Polar metabolites in human CAL120 breast cancer cells treated with the FASN inhibitor GSK2194069 (negative-ion targeted LC-MS)

CAL120 breast cancer cells were grown in RPMI-1640 with dialyzed serum and exposed to 1 µM GSK2194069 for 24 h. GSK2194069 inhibits fatty acid synthase (FASN), the enzyme that builds palmitate from acetyl-CoA and malonyl-CoA. Metabolites were extracted in cold 80% methanol and measured by targeted HILIC-MS/MS in negative ion mode.

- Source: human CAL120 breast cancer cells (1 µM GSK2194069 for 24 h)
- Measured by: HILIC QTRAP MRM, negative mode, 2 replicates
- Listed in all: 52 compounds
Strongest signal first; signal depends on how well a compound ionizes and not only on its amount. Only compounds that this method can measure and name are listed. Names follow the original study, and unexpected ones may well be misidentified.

Rank	Metabolite
1	Glutamic acid
2	Taurine
3	Malic acid
4	myo-Inositol
5	2-Oxoglutaric acid
6	Aspartic acid
7	NAD+
8	Alanine
9	Arginine
10	Citraconic acid
11	Asparagine
12	Palmitic acid
13	Mannose
14	Glucose
15	Xanthine
16	Fumaric acid
17	Phenylalanine
18	Glucose 6-phosphate
19	Pyroglutamic acid
20	Xanthosine
21	GSSG
22	Lactic acid
23	Sorbitol
24	NADH
25	Acetyl-CoA
26	Palmitoleic acid
27	Coenzyme A
28	Malonyl-CoA
29	FAD
30	Pyruvic acid
31	Uridine
32	NADPH
33	Cystine
34	O-Phosphoserine
35	Stearic acid
36	Phosphoserine
37	Myristic acid
38	Fructose 1,6-bisphosphate
39	Uric acid
40	Ascorbic acid
41	Citrulline
42	Folic acid
43	Oxaloacetic acid
44	Oleoyl-CoA
45	Propionyl-CoA
46	HMG-CoA
47	Octanoyl-CoA
48	Palmitoyl-CoA
49	Formyl-CoA
50	Succinyl-CoA
51	Palmitoleoyl-CoA
52	Myristoyl-CoA

Glutamate leads the list, followed by taurine and malate, which fits the large free amino acid and TCA-cycle pools of cultured cells. Most acyl-CoAs sit at the bottom, and malonyl-CoA gives more signal than most of them. Signals come from selected ion transitions whose response differs between compounds, so ranks across compounds are only approximate.